Title: Bromodomain adjacent to zinc finger domain 1B (BAZ1B), Gallus gallus

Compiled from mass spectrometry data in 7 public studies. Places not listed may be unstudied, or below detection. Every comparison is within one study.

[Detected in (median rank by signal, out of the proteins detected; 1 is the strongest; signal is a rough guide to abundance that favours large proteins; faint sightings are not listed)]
bursa of Fabricius (Gallus gallus with Reticuloendotheliosis virus)  #110 of 5600 (1 study)
DT40 cells  #1000 of 5100 (2 studies, 700 to 1300)
chondrogenic micromass culture  #1600 of 5900 (1 study)
midbrain  #2900 of 5800 (1 study)
liver  #3000 of 5300 (1 study)

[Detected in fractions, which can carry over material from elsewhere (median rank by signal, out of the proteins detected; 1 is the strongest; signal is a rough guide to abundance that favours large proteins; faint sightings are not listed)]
cultured cells, chromosome scaffold  #47 of 300 (1 study)
DT40 cells, chromatin  #490 of 4200 (1 study)

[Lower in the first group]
day 15 vs day 1 of chondrogenic culture [chondrogenic micromass cultures from chicken embryonic limb bud chondroprogenitor cells]: 3.8-fold (n=3)
day 6 vs day 1 of chondrogenic culture [chondrogenic micromass cultures from chicken embryonic limb bud chondroprogenitor cells]: 3-fold (n=3)